THEM4 Thioesterase superfamily member 4, Chlorocebus sabaeus

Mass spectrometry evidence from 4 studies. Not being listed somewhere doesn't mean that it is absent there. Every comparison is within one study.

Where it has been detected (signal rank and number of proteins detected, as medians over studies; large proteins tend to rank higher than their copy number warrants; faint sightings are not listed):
• Vero E6 cells (Chlorocebus sabaeus with Severe acute respiratory syndrome coronavirus 2); #1400 of 4400 (3 studies, 1200 to 2500)
• Vero E6 cells; #2500 of 6100 (1 study)
• COS-7 cells; #3800 of 7900 (1 study)